# STK10, Serine/threonine-protein kinase 10 in Gallus gallus [F1NBT0]

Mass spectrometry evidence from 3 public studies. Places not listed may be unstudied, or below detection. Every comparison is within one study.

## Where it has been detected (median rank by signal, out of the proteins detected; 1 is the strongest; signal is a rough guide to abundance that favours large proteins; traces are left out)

bursa of Fabricius (Gallus gallus with Reticuloendotheliosis virus) | #1200 of 5600 (1 study)
DT40 cells | #3200 of 6100 (1 study)

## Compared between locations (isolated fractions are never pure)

Gallus gallus embryo cells; migrasomes (collagen) vs cell body: 1.4× lower (n=3)
Gallus gallus embryo cells; migrasomes (trypsin) vs cell body: 1.5× lower (n=2)